== Leaf proteome of the Arabidopsis thaliana deg158 triple mutant compared with wild type under normal light ==

Leaves of 5-week-old Col-0 plants lacking the three thylakoid lumen proteases Deg1, Deg5 and Deg8 were compared with wild-type leaves, both grown at normal light in short days. These serine proteases take part in repairing photosystem II after light damage, and Deg1 is proposed to control the amounts of the quenching proteins VDE and PsbS.

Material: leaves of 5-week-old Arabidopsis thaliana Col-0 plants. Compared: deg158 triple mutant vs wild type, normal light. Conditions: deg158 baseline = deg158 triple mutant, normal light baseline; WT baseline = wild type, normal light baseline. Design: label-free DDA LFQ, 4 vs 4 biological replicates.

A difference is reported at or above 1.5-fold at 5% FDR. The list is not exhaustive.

Of 2991 proteins compared, 10 were higher and 10 lower in “deg158 baseline” than in “WT baseline”.

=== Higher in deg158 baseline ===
gene name	accession	protein name	fold change	same direction in
NAI2	Q9LSB4	TSA1-like protein	13×	4/4
BG2	P33157	Glucan endo-1,3-beta-glucosidase, acidic isoform	12×	4/4
CRRSP38	Q9LRJ9	Cysteine-rich repeat secretory protein 38	5.8×	4/4
DRT112	P42699	Plastocyanin major isoform, chloroplastic	3.3×	4/4
JAL34	O04310	Jacalin-related lectin 34	2.7×	4/4
BGAL1	Q9SCW1	Beta-galactosidase 1	2.3×	4/4
BGLU23	Q9SR37	Beta-glucosidase 23	2.2×	4/4
SSL9	Q9M1J6	Protein STRICTOSIDINE SYNTHASE-LIKE 9	2×	4/4
BXL1	Q9FGY1	Beta-D-xylosidase 1	1.9×	4/4
RPL24	P92959	Large ribosomal subunit protein uL24c	1.6×	4/4

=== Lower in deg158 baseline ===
id	accession	name	fold change	same direction in
DEGP1	O22609	Protease Do-like 1, chloroplastic	14×	2/2
RD29A	Q06738	Low-temperature-induced 78 kDa protein	2.8×	4/4
FUM2	Q9FI53	Fumarate hydratase 2	2.7×	3/3
AT5G08050	AT5G08050		2.4×	4/4
KIN2	P31169	Stress-induced protein KIN2	2.2×	4/4
CHLM	Q9SW18	Magnesium protoporphyrin IX methyltransferase, chloroplastic	2×	4/4
LLP	Q9LZF5	Lectin-like protein	1.9×	4/4
PSBR	P27202	Photosystem II 10 kDa polypeptide, chloroplastic	1.8×	4/4
ESM1	Q9LJG3	GDSL esterase/lipase ESM1	1.7×	4/4
CAT3	Q42547	Catalase-3	1.7×	4/4

Deg1 is strongly reduced, as expected from the genotype. Plastocyanin and beta-galactosidase 1 rise and catalase-3 and Mg-protoporphyrin IX methyltransferase fall, shifts that also appear in plants lacking Deg1 alone. The secreted or ER-body defence proteins TSA1-like (NAI2) and acidic beta-1,3-glucanase BG2 are strongly raised.